Saccharomyces cerevisiae SEC65 Signal recognition particle subunit SEC65

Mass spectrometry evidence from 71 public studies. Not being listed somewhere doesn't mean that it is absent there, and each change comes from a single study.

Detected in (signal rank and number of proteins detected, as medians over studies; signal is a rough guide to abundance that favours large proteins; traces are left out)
- cultured cells  no. 1200 of 3300 (66 studies, middle half 860 to 1400)
- colonies  no. 1100 of 2500 (1 study)

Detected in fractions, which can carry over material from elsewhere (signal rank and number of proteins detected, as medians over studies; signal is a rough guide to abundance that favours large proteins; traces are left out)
- cultured cells, crude membranes  no. 650 of 3500 (1 study)
- cultured cells, nucleus  no. 820 of 3400 (1 study)
- cultured cells, soluble fraction  no. 760 of 2700 (1 study)

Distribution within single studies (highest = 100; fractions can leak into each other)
- fractions of cultured cells: whole 100, crude membranes 70, carbonate-washed membranes 14, ER membranes, Rtn1 immunoisolation 9
- fractions of cultured cells: 100 kDa filter retentate 100, 30 kDa filter retentate 53, 50 kDa filter retentate 39
- fractions of cultured cells: cytosol 100, 1,000 g pellet 56, 3,000 g pellet 56, 6,000 g pellet 52, down to 24,000 g pellet 31

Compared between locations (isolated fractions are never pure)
- Saccharomyces cerevisiae cells expressing Elo3 bait grown in SCD complete medium | Elo3-isolated ER membranes vs whole cell lysate | 3.5× lower (n=3)
- Saccharomyces cerevisiae cells expressing Rtn1 bait grown in SCD complete medium | Rtn1-isolated ER membranes vs whole cell lysate | 3.5× lower (n=3)

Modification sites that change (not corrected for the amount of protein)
- T36 phosphorylation (P29478): Saccharomyces cerevisiae wild-type cells grown in synthetic dextrose complete medium | nitrogen starvation vs exponential growth, wild type | 1.8× lower (n=6)